== Homo sapiens PPP3CB (Serine/threonine-protein phosphatase 2B catalytic subunit beta isoform) (entries 1 to 226 of 452) ==

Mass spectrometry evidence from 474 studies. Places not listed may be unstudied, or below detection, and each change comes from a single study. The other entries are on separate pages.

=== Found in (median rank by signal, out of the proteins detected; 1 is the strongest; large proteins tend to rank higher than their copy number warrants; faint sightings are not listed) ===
- iPSC-derived midbrain progenitor cells | no. 65 of 6700 (1 study)
- thyroid | no. 120 of 2200 (1 study)
- parietal cortex | no. 190 of 3700 (1 study)
- CA1 region of hippocampus | no. 270 of 5300 (1 study)
- temporal lobe | no. 260 of 3800 (1 study)
- occipital cortex | no. 270 of 3800 (1 study)
- perirhinal cortex | no. 330 of 4900 (1 study)
- entorhinal cortex | no. 340 of 4800 (1 study)
- brain | no. 480 of 4700 (5 studies, 88 to 2100)
- dentate gyrus | no. 520 of 4900 (1 study)
- iPSC-derived dopaminergic neurons | no. 750 of 8800 (1 study)
- temporal cortex | no. 570 of 4800 (2 studies, 450 to 680)
- BT-474 cells | no. 680 of 6100 (3 studies, 640 to 1800)
- cerebral cortex | no. 640 of 4600 (6 studies, 390 to 920)
- subplate | no. 290 of 830 (1 study)
- hippocampus | no. 700 of 4100 (4 studies, 300 to 760)
- lymphoma cell lines | no. 1200 of 9100 (1 study)
- MAST109 cells | no. 1200 of 8700 (1 study)
- Mast97 cells | no. 1200 of 8700 (1 study)
- middle temporal gyrus | no. 730 of 3200 (1 study)
- amygdala | no. 540 of 1700 (1 study)
- premotor cortex | no. 790 of 3700 (1 study)
- HEL cells | no. 990 of 5500 (1 study)
- skeletal muscle fibers | no. 630 of 2200 (7 studies, 500 to 1200)
- Purkinje cells | no. 800 of 3400 (1 study)
- spinal cord | no. 400 of 820 (1 study)
- KCNR cells | no. 1300 of 8700 (1 study)
- prefrontal cortex | no. 570 of 1600 (3 studies, 400 to 1100)
- dorsolateral prefrontal cortex | no. 750 of 2800 (1 study)
- sensorimotor cortex | no. 830 of 3200 (1 study)
- CD8+ CAR-T cells | no. 1200 of 6400 (1 study)
- cerebellar white matter | no. 440 of 890 (1 study)
- pheochromocytoma cells | no. 890 of 3600 (1 study)
- striatum | no. 430 of 840 (1 study)
- cerebellum | no. 940 of 3700 (5 studies, 360 to 1500)
- iPSC-derived cortical neurons | no. 1200 of 5500 (2 studies, 840 to 1500)
- Hs 578T cells | no. 1200 of 5500 (1 study)
- cerebral organoids | no. 1300 of 6100 (7 studies, 630 to 1700)
- cultured adipocytes | no. 1300 of 6000 (1 study)
- HMC3 cells | no. 1500 of 8200 (1 study)
- ovary | no. 780 of 2300 (1 study)
- substantia nigra | no. 1200 of 5000 (2 studies, 880 to 1500)
- frontal cortex | no. 980 of 3500 (6 studies, 260 to 1200)
- seminal vesicle | no. 720 of 1800 (1 study)
- platelets | no. 1100 of 3800 (2 studies, 570 to 1500)
- motor cortex | no. 950 of 3000 (1 study)
- white matter | no. 870 of 2600 (5 studies, 480 to 1700)
- pleura | no. 1300 of 5500 (1 study)
- BE(2)-C cells | no. 1500 of 7400 (1 study)
- medulloblastoma tumor | no. 1600 of 8300 (1 study)
- sputum | no. 920 of 2600 (1 study)
- soleus muscle | no. 1200 of 4700 (2 studies, 650 to 1800)
- CD4+ T cells | no. 1600 of 7700 (3 studies, 1600 to 2700)
- cerebellar cortex | no. 630 of 1100 (2 studies, 380 to 880)
- HFF-1 cells | no. 1500 of 6000 (2 studies, 1200 to 1700)
- urothelial cells | no. 1600 of 7500 (1 study)
- BT-549 cells | no. 1500 of 6100 (2 studies, 1200 to 1800)
- HT-29 cells | no. 1900 of 9400 (2 studies, 1700 to 2000)
- type 2 skeletal muscle fibers | no. 850 of 1900 (1 study)
- PC-3 and PC-3M cells | no. 1000 of 2600 (1 study)
- urothelial cells (Homo sapiens with BK polyomavirus) | no. 1700 of 7500 (1 study)
- skeletal muscle | no. 1000 of 2400 (13 studies, middle half 880 to 1100)
- medulla oblongata | no. 1100 of 2900 (1 study)
- MOLM-13 cells | no. 1600 of 5800 (3 studies, 1400 to 3600)
- MNT-1 cells | no. 1600 of 5800 (2 studies, 1100 to 2200)
- prostate | no. 1100 of 2500 (1 study)
- medulloblastoma | no. 1900 of 7700 (2 studies, 1600 to 2200)
- naive T cells | no. 1600 of 5400 (1 study)
- induced neurons | no. 1700 of 6200 (5 studies, 1000 to 2700)
- iPSC-derived midbrain dopaminergic neurons | no. 1800 of 6800 (2 studies, 1400 to 2300)
- olfactory bulb | no. 1200 of 3000 (2 studies, 970 to 1500)
- HMy2.C1R cells | no. 2000 of 7700 (1 study)
- memory T cells | no. 1700 of 5500 (1 study)
- cortical organoids | no. 1600 of 4900 (4 studies, 970 to 1900)
- brain organoids (Homo sapiens with Oropouche virus) | no. 1700 of 5200 (1 study)
- right atrial appendage | no. 1500 of 3900 (1 study)
- NB1 cells | no. 2200 of 8300 (2 studies, 1300 to 3100)
- HL-60 cells | no. 1800 of 5400 (3 studies, 1200 to 3200)
- anus | no. 1200 of 2600 (1 study)
- muscle-tendon tissue | no. 1300 of 3000 (1 study)
- glioblastoma cells | no. 2000 of 6800 (4 studies, 830 to 4600)
- iPSC-derived neurons | no. 2000 of 6800 (4 studies, 860 to 2600)
- HFF-1 cells (Homo sapiens with Monkeypox virus) | no. 1400 of 3000 (1 study)
- subcutaneous adipose tissue | no. 1600 of 3900 (3 studies, 1400 to 1800)
- leukemic stem/progenitor cells | no. 2200 of 7800 (1 study)
- renal proximal tubular epithelial cells | no. 2200 of 7500 (1 study)
- myocardium | no. 1400 of 2800 (1 study)
- mature monocyte-derived dendritic cells (Homo sapiens with human herpesvirus 1) | no. 1600 of 3800 (1 study)
- type 1 skeletal muscle fibers | no. 1100 of 1900 (1 study)
- renal proximal tubular epithelial cells (Homo sapiens with BK polyomavirus) | no. 2300 of 7500 (1 study)
- kidney organoids | no. 1700 of 4200 (1 study)
- gastric tumor tissue immune cells | no. 1100 of 1600 (1 study)
- cortical neurons | no. 1200 of 2200 (1 study)
- adrenal gland | no. 2200 of 6900 (2 studies, 510 to 4000)
- monocyte-derived macrophages | no. 2100 of 5700 (4 studies, 1200 to 3600)
- Burkitt lymphoma tumor | no. 1900 of 4900 (1 study)
- visceral adipose tissue | no. 1300 of 2300 (1 study)
- A549 cells | no. 2500 of 8000 (6 studies, 950 to 5300)
- HepG2 cells | no. 2600 of 8200 (5 studies, 1300 to 4900)
- SEM cells | no. 2600 of 8100 (1 study)
- iPSC-derived microglia | no. 2300 of 6700 (2 studies, 1300 to 3400)
- anterior lens capsule | no. 2100 of 5500 (1 study)
- hTERT RPE-1 cells | no. 2500 of 7800 (2 studies, 1100 to 4000)
- iPSC-derived retinal pigment epithelium | no. 2500 of 7600 (1 study)
- mobilized peripheral blood CD34+ cells | no. 2600 of 8300 (1 study)
- Huh7 cells | no. 2500 of 7200 (5 studies, 1800 to 5600)
- pluripotent stem cell-derived neurons | no. 1900 of 4100 (1 study)
- skeletal muscle myotubes | no. 1700 of 3300 (1 study)
- meninges | no. 1500 of 2400 (1 study)
- skin | no. 2200 of 5300 (2 studies, 1200 to 3200)
- HEK293T cells | no. 2600 of 7400 (9 studies, middle half 1600 to 3300)
- TT cells | no. 2700 of 8100 (1 study)
- skin fibroblasts | no. 2300 of 5800 (2 studies, 1500 to 3100)
- endometrium | no. 1900 of 4000 (1 study)
- intestine | no. 1600 of 2600 (1 study)
- LX-2 cells | no. 2700 of 7300 (2 studies, 830 to 4500)
- HFFF2 cells | no. 2600 of 6700 (1 study)
- KBM-7 cells | no. 2700 of 7500 (1 study)
- iPSC-derived astrocytes | no. 2600 of 6800 (2 studies, 2000 to 3200)
- K562 cells | no. 2700 of 7600 (8 studies, middle half 2100 to 3900)
- monocyte-derived mature dendritic cells (Homo sapiens with Human alphaherpesvirus 1) | no. 2000 of 3900 (1 study)
- 22Rv1 cells | no. 2600 of 6600 (2 studies, 410 to 4800)
- CD8+ T cells | no. 1700 of 2600 (1 study)
- thoracic aorta | no. 2700 of 6800 (1 study)
- midbrain organoids | no. 2200 of 4400 (2 studies, 430 to 3900)
- T47D cells | no. 2400 of 5300 (2 studies, 1200 to 3600)
- fibroblasts | no. 2700 of 6800 (5 studies, 770 to 3900)
- Panc-1 cells | no. 2800 of 7200 (4 studies, 2200 to 4100)
- induced pluripotent stem cells | no. 3000 of 7900 (9 studies, middle half 2300 to 5100)
- frontal lobe | no. 1800 of 3000 (1 study)
- breast tumor | no. 2300 of 4700 (4 studies, 2200 to 3200)
- SW480 cells | no. 3000 of 7900 (3 studies, 2100 to 4800)
- fibroblasts (Homo sapiens with Murine respirovirus) | no. 2900 of 7300 (1 study)
- EA.hy926 cells | no. 3000 of 7900 (2 studies, 1200 to 4900)
- MDA-MB-231 cells | no. 2600 of 5700 (7 studies, 1100 to 4200)
- hepatocytes | no. 2400 of 5100 (1 study)
- HCT116 cells | no. 3100 of 8300 (5 studies, 1800 to 5500)
- NCI-H660 cells | no. 3300 of 9500 (1 study)
- kidney | no. 1700 of 2500 (1 study)
- PC-3 cells | no. 2800 of 6600 (6 studies, 1500 to 3100)
- activated CD4+ T cells | no. 2000 of 3400 (1 study)
- COR-L24 cells | no. 3200 of 8500 (1 study)
- mature monocyte-derived dendritic cells | no. 2200 of 3800 (1 study)
- RPE-1 cells | no. 2400 of 4600 (1 study)
- MOLT-4 cells | no. 2700 of 5600 (2 studies, 2400 to 2900)
- MV4-11 cells | no. 3000 of 7000 (4 studies, 1300 to 3500)
- monocyte-derived mature dendritic cells | no. 2200 of 3900 (1 study)
- SU.86.86 cells | no. 3200 of 7900 (1 study)
- HFFF-TERT fibroblasts (Homo sapiens with human cytomegalovirus) | no. 2700 of 5800 (1 study)
- ovarian tumor | no. 3200 of 8100 (2 studies, 1700 to 4800)
- hippocampal graft (Homo sapiens with Mus musculus) | no. 3100 of 7600 (1 study)
- iPSC-derived macrophages | no. 2600 of 5300 (3 studies, 2200 to 2900)
- induced regulatory T cells | no. 2100 of 3500 (1 study)
- CD8+ T cell clones | no. 1900 of 2800 (1 study)
- SUM159PT cells | no. 3000 of 6800 (2 studies, 1400 to 4700)
- transplanted colon organoids | no. 2500 of 4700 (1 study)
- CD3+ T cells | no. 2000 of 3100 (1 study)
- lung tumor | no. 3000 of 6800 (2 studies, 1700 to 4400)
- heart left ventricle | no. 3000 of 6800 (2 studies, 2000 to 4100)
- brainstem | no. 2300 of 4000 (1 study)
- neurons | no. 2800 of 5800 (1 study)
- blood neutrophils | no. 2400 of 4100 (5 studies, 960 to 3000)
- differentiated neural progenitor cells | no. 2900 of 5900 (1 study)
- monocytes | no. 2200 of 3400 (2 studies, 2000 to 2500)
- monocyte-derived mature dendritic cells (Homo sapiens with Human alphaherpesvirus 2) | no. 2400 of 3900 (1 study)
- left ventricle | no. 2800 of 5000 (3 studies, 2100 to 2800)
- MCF-7 cells | no. 3400 of 7400 (9 studies, middle half 1500 to 4900)
- HFFF2 cells (Homo sapiens with Human betaherpesvirus 5) | no. 3200 of 6800 (1 study)
- bone marrow mesenchymal stem cells | no. 2500 of 4000 (1 study)
- neutrophils | no. 2200 of 3200 (3 studies, 1900 to 2600)
- iPSC-derived neural cells | no. 3600 of 8300 (1 study)
- placenta barrier model | no. 3300 of 7000 (1 study)
- B cells | no. 2800 of 4900 (2 studies, 1800 to 3700)
- pancreas | no. 3200 of 6300 (2 studies, 2600 to 3800)
- trophectoderm-like cells | no. 3700 of 8600 (1 study)
- ARPE-19 cells | no. 3300 of 6600 (2 studies, 1800 to 4800)
- high-grade glioma | no. 2700 of 4600 (1 study)
- SH-SY5Y cells | no. 3600 of 7500 (11 studies, middle half 1500 to 4000)
- Jurkat cells | no. 3600 of 7500 (6 studies, 1700 to 4500)
- 1321N1 cells | no. 4300 of 11000 (1 study)
- temporal artery | no. 2700 of 4200 (1 study)
- T cells | no. 2600 of 4100 (4 studies, 1400 to 3000)
- aortic smooth muscle cells | no. 3000 of 5300 (1 study)
- double-positive cells | no. 3100 of 5800 (1 study)
- bone marrow mesenchymal stromal cells | no. 2900 of 4800 (2 studies, 2500 to 3300)
- induced hepatocytes | no. 3200 of 5900 (1 study)
- dermal fibroblasts | no. 3200 of 5700 (4 studies, 620 to 4300)
- intestinal organoid monolayers (Homo sapiens with microbial community) | no. 3300 of 6300 (1 study)
- DLD-1 cells | no. 4000 of 9300 (2 studies, 1900 to 6200)
- occipital artery | no. 2700 of 4200 (1 study)
- HaCaT cells | no. 4000 of 9000 (2 studies, 2100 to 5900)
- OCI-AML5 cells | no. 3200 of 5900 (1 study)
- synovial fibroblasts | no. 3200 of 6000 (1 study)
- mature monocyte-derived dendritic cells (Homo sapiens with human herpesvirus 2) | no. 2600 of 3800 (1 study)
- left atrium | no. 3100 of 5300 (1 study)
- HEK293 Flp-In cells | no. 3900 of 8400 (1 study)
- MRC-5 cells | no. 3300 of 5900 (1 study)
- MM.1S cells | no. 3200 of 5900 (5 studies, 2200 to 3800)
- cultured breast cell line | no. 3600 of 6900 (1 study)
- right atrium | no. 3100 of 5300 (1 study)
- BT40 cells | no. 2900 of 4600 (1 study)
- liver | no. 3100 of 5100 (5 studies, 2400 to 5500)
- telencephalic organoids | no. 3300 of 5900 (1 study)
- MIA PaCa-2 cells | no. 3200 of 5600 (2 studies, 2700 to 3800)
- HFFF-TERT fibroblasts | no. 3600 of 6900 (2 studies, 3400 to 3800)
- HFFF-TERT fibroblasts (Homo sapiens with Human betaherpesvirus 5) | no. 3600 of 7000 (2 studies, 3400 to 3800)
- THP-1 cells | no. 3300 of 5900 (5 studies, 1500 to 3500)
- nasal mucosa | no. 2700 of 4000 (1 study)
- MRC-5 cells (Homo sapiens with Simian adenovirus Y25 with Severe acute respiratory syndrome coronavirus 2) | no. 3300 of 5900 (1 study)
- U251 cells | no. 3600 of 6600 (2 studies, 2600 to 4600)
- fibroblasts (Homo sapiens with human cytomegalovirus) | no. 3600 of 6600 (1 study)
- BLM cells | no. 3900 of 7700 (1 study)
- brain microvascular endothelial cells | no. 3500 of 6300 (2 studies, 1700 to 5300)
- colorectal tumor | no. 4000 of 8000 (2 studies, 2600 to 5400)
- HEK293 cells | no. 3900 of 7900 (14 studies, middle half 2500 to 4100)
- U-87 MG cells | no. 3900 of 7900 (2 studies, 2800 to 5100)
- MCF10A cells | no. 3800 of 7400 (3 studies, 1900 to 3900)
- OCI-AML2 cells | no. 3500 of 6100 (1 study)
- Kasumi-1 cells | no. 3200 of 5000 (2 studies, 2900 to 3500)
- IMR-90 cells | no. 3900 of 7500 (1 study)
- bone marrow plasma cells | no. 3500 of 5900 (1 study)
- colon goblet cells | no. 3700 of 6800 (1 study)
- Ramos cells | no. 3700 of 6600 (3 studies, 2800 to 3900)
- neural stem cells | no. 4300 of 8400 (2 studies, 3800 to 4800)
- vertebra | no. 3600 of 5700 (1 study)
- choroid plexus organoids | no. 3700 of 6300 (1 study)